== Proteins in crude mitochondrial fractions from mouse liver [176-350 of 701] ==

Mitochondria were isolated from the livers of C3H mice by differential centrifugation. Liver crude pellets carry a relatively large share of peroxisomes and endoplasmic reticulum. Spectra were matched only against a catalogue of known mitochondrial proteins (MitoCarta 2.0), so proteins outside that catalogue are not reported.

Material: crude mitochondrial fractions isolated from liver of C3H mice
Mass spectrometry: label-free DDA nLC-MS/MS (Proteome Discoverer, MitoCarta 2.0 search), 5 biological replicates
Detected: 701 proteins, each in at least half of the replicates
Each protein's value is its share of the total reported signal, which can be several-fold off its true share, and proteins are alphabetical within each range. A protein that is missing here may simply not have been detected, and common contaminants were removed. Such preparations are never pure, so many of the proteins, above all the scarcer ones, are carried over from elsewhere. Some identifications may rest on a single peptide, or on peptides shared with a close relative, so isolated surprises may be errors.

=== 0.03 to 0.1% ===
Gene	Protein name
Aadat	Kynurenine/alpha-aminoadipate aminotransferase, mitochondrial
Acad8	Isobutyryl-CoA dehydrogenase, mitochondrial
Acad9	Complex I assembly factor ACAD9, mitochondrial
Acadsb	Short/branched chain specific acyl-CoA dehydrogenase, mitochondrial
Acot13	Acyl-coenzyme A thioesterase 13
Aldh1l1	Cytosolic 10-formyltetrahydrofolate dehydrogenase
Aldh5a1	Succinate-semialdehyde dehydrogenase, mitochondrial
Amt	Aminomethyltransferase, mitochondrial
Atad3a	ATPase family AAA domain-containing protein 3A
Atp5mg	ATP synthase F(0) complex subunit g, mitochondrial
Auh	Methylglutaconyl-CoA hydratase, mitochondrial
Cbr4	3-oxoacyl-[acyl-carrier-protein] reductase
Clpx	ATP-dependent clpX-like chaperone, mitochondrial
Clybl	Citramalyl-CoA lyase, mitochondrial
Cox6c	Cytochrome c oxidase subunit 6C
Cox7c	Cytochrome c oxidase subunit 7C, mitochondrial
Cpox	Oxygen-dependent coproporphyrinogen-III oxidase, mitochondrial
Cpt1a	Carnitine O-palmitoyltransferase 1, liver isoform
Crat	Carnitine O-acetyltransferase
Cryzl2	Quinone oxidoreductase-like protein 2
Cyb5b	Cytochrome b5 type B
Dap3	Small ribosomal subunit protein mS29
Dnaja3	DnaJ homolog subfamily A member 3, mitochondrial
Ethe1	Persulfide dioxygenase ETHE1, mitochondrial
Fdxr	NADPH:adrenodoxin oxidoreductase, mitochondrial
Fech	Ferrochelatase, mitochondrial
Gapdh	Glyceraldehyde-3-phosphate dehydrogenase
Gcat	2-amino-3-ketobutyrate coenzyme A ligase, mitochondrial
Gldc	Glycine dehydrogenase (decarboxylating), mitochondrial
Glyat	Glycine N-acyltransferase
Gpt2	Alanine aminotransferase 2
Gpx4	Phospholipid hydroperoxide glutathione peroxidase GPX4
Grhpr	Glyoxylate reductase/hydroxypyruvate reductase
Hagh	Hydroxyacylglutathione hydrolase, mitochondrial
Hebp1	Heme-binding protein 1
Hint2	Adenosine 5'-monophosphoramidase HINT2
Hsd17b8	(3R)-3-hydroxyacyl-CoA dehydrogenase
Hsd3b1	3 beta-hydroxysteroid dehydrogenase/Delta 5-->4-isomerase type 1
Hsdl2	Hydroxysteroid dehydrogenase-like protein 2
Idh3a	Isocitrate dehydrogenase [NAD] subunit alpha, mitochondrial
Kmo	Kynurenine 3-monooxygenase
Lactb	Serine beta-lactamase-like protein LACTB, mitochondrial
Lap3	Cytosol aminopeptidase
Ldhd	Probable D-lactate dehydrogenase, mitochondrial
Lrpprc	Leucine-rich PPR motif-containing protein, mitochondrial
Lyrm4	LYR motif-containing protein 4
Ndufa2	NADH dehydrogenase [ubiquinone] 1 alpha subcomplex subunit 2
Ndufa7	NADH dehydrogenase [ubiquinone] 1 alpha subcomplex subunit 7
Ndufa9	NADH dehydrogenase [ubiquinone] 1 alpha subcomplex subunit 9, mitochondrial
Ndufb3	NADH dehydrogenase [ubiquinone] 1 beta subcomplex subunit 3
Ndufb8	NADH dehydrogenase [ubiquinone] 1 beta subcomplex subunit 8, mitochondrial
Ndufs2	NADH dehydrogenase [ubiquinone] iron-sulfur protein 2, mitochondrial
Ndufs5	NADH dehydrogenase [ubiquinone] iron-sulfur protein 5
Ndufs7	NADH dehydrogenase [ubiquinone] iron-sulfur protein 7, mitochondrial
Ndufv2	NADH dehydrogenase [ubiquinone] flavoprotein 2, mitochondrial
Nit2	Omega-amidase NIT2
NP_001033088	
NP_570954	
Opa1	Dynamin-like GTPase OPA1, mitochondrial
Pcbd2	Pterin-4-alpha-carbinolamine dehydratase 2
Pdha1	Pyruvate dehydrogenase E1 component subunit alpha, somatic form, mitochondrial
Pitrm1	Presequence protease, mitochondrial
Plpbp	Pyridoxal phosphate homeostasis protein
Pmpca	Mitochondrial-processing peptidase subunit alpha
Ppa2	Inorganic pyrophosphatase 2, mitochondrial
Prdx6	Peroxiredoxin-6
Prodh	Proline dehydrogenase 1, mitochondrial
Prodh2	Hydroxyproline dehydrogenase
Rdh11	Retinol dehydrogenase 11
Rmdn1	Regulator of microtubule dynamics protein 1
Sfxn2	Sideroflexin-2
Slc25a10	Mitochondrial dicarboxylate carrier
Slc25a11	Mitochondrial 2-oxoglutarate/malate carrier protein
Slc25a20	Mitochondrial carnitine/acylcarnitine carrier protein

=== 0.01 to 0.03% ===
Gene name	Protein name
Aco1	Cytoplasmic aconitate hydratase
Acot2	Acyl-coenzyme A thioesterase 2, mitochondrial
Acot9	Acyl-coenzyme A thioesterase 9, mitochondrial
Acox3	Peroxisomal acyl-coenzyme A oxidase 3
Acp6	Lysophosphatidic acid phosphatase type 6
Acsf3	Malonate--CoA ligase ACSF3, mitochondrial
Afg3l2	Mitochondrial inner membrane m-AAA protease component AFG3L2
Akr7a2	Aflatoxin B1 aldehyde reductase member 2
Aldh1a7	Aldehyde dehydrogenase, cytosolic 1
Apool	MICOS complex subunit Mic27
Atad1	Outer mitochondrial transmembrane helix translocase
Atp5f1e	ATP synthase F(1) complex subunit epsilon, mitochondrial
Atp5mj	ATP synthase F(0) complex subunit j, mitochondrial
Bcat2	Branched-chain-amino-acid aminotransferase, mitochondrial
Bckdhb	2-oxoisovalerate dehydrogenase subunit beta, mitochondrial
Cbr3	Carbonyl reductase [NADPH] 3
Clpb	Mitochondrial disaggregase
Clpp	ATP-dependent Clp protease proteolytic subunit, mitochondrial
Coa7	Cytochrome c oxidase assembly factor 7
Coq6	Ubiquinone biosynthesis monooxygenase COQ6, mitochondrial
Coq9	Ubiquinone biosynthesis protein COQ9, mitochondrial
Cox7a2l	Cytochrome c oxidase subunit 7A2-like, mitochondrial
Cryz	Quinone oxidoreductase
Dcakd	Dephospho-CoA kinase domain-containing protein
Dhodh	Dihydroorotate dehydrogenase (quinone), mitochondrial
Dnajc11	DnaJ homolog subfamily C member 11
Emc2	ER membrane protein complex subunit 2
Fabp1	Fatty acid-binding protein, liver
Fahd1	Oxaloacetate tautomerase FAHD1, mitochondrial
Fahd2a	Oxaloacetate tautomerase Fahd2a, mitochondrial
Fam136a	Protein FAM136A
Gcsh	Glycine cleavage system H protein, mitochondrial
Glrx5	Glutaredoxin-related protein 5, mitochondrial
Gls2	Glutaminase liver isoform, mitochondrial
Gsr	Glutathione reductase, mitochondrial
Gstz1	Maleylacetoacetate isomerase
Iars2	Isoleucine--tRNA ligase, mitochondrial
Idh3g	Isocitrate dehydrogenase [NAD] subunit gamma 1, mitochondrial
Iscu	Iron-sulfur cluster assembly enzyme ISCU
L2hgdh	L-2-hydroxyglutarate dehydrogenase, mitochondrial
Letm1	Mitochondrial proton/calcium exchanger protein
Mars2	Methionine--tRNA ligase, mitochondrial
Mcee	Methylmalonyl-CoA epimerase, mitochondrial
Mcur1	Mitochondrial calcium uniporter regulator 1
Mecr	Enoyl-[acyl-carrier-protein] reductase, mitochondrial
Micos13	MICOS complex subunit MIC13
Mix23	Protein MIX23
Mlycd	Malonyl-CoA decarboxylase, mitochondrial
Mocs1	Molybdenum cofactor biosynthesis protein 1
Mrpl12	Large ribosomal subunit protein bL12m
Mthfd1	C-1-tetrahydrofolate synthase, cytoplasmic
Naxe	NAD(P)H-hydrate epimerase
Ndufa12	NADH dehydrogenase [ubiquinone] 1 alpha subcomplex subunit 12
Ndufa13	NADH dehydrogenase [ubiquinone] 1 alpha subcomplex subunit 13
Ndufa4	Cytochrome c oxidase subunit NDUFA4
Ndufab1	Acyl carrier protein, mitochondrial
Ndufb2	NADH dehydrogenase [ubiquinone] 1 beta subcomplex subunit 2, mitochondrial
Ndufb7	NADH dehydrogenase [ubiquinone] 1 beta subcomplex subunit 7
Ndufb9	NADH dehydrogenase [ubiquinone] 1 beta subcomplex subunit 9
Ndufc2	NADH dehydrogenase [ubiquinone] 1 subunit C2
Ndufs3	NADH dehydrogenase [ubiquinone] iron-sulfur protein 3, mitochondrial
Ndufs4	NADH dehydrogenase [ubiquinone] iron-sulfur protein 4, mitochondrial
Ndufv3	NADH dehydrogenase [ubiquinone] flavoprotein 3, mitochondrial
Nfs1	Cysteine desulfurase
Nit1	Deaminated glutathione amidase
NP_031599	
NP_080774	
NP_082172	GeneID:71743 Coasy
NP_083023	
NP_898911	
Nudt19	Acyl-coenzyme A diphosphatase NUDT19
Oxct1	Succinyl-CoA:3-ketoacid coenzyme A transferase 1, mitochondrial
Oxsm	3-oxoacyl-[acyl-carrier-protein] synthase, mitochondrial
Park7	Parkinson disease protein 7 homolog
Pdhx	Pyruvate dehydrogenase protein X component, mitochondrial
Pmpcb	Mitochondrial-processing peptidase subunit beta
Ppif	Peptidyl-prolyl cis-trans isomerase F, mitochondrial
Ppox	Protoporphyrinogen oxidase
Prdx2	Peroxiredoxin-2
Qdpr	Dihydropteridine reductase
Rab35	Ras-related protein Rab-35
Sdhc	Succinate dehydrogenase cytochrome b560 subunit, mitochondrial
Slc25a1	Tricarboxylate transport protein, mitochondrial
Slc25a12	Electrogenic aspartate/glutamate antiporter SLC25A12, mitochondrial
Slc25a15	Mitochondrial ornithine transporter 1
Stom	Stomatin
Sugct	Succinyl-CoA:glutarate CoA-transferase
Surf1	Surfeit locus protein 1
Taco1	Translational activator of cytochrome c oxidase 1
Tdrkh	Tudor and KH domain-containing protein
Tfam	Transcription factor A, mitochondrial
Timm10	Mitochondrial import inner membrane translocase subunit Tim10
Timm44	Mitochondrial import inner membrane translocase subunit TIM44
Timm50	Mitochondrial import inner membrane translocase subunit TIM50
Timm8a1	Mitochondrial import inner membrane translocase subunit Tim8 A
Tkt	Transketolase
Tpi1	Triosephosphate isomerase
Txnrd2	Thioredoxin reductase 2, mitochondrial
Tysnd1	Peroxisomal leader peptide-processing protease
Uqcr10	Cytochrome b-c1 complex subunit 9
Vwa8	von Willebrand factor A domain-containing protein 8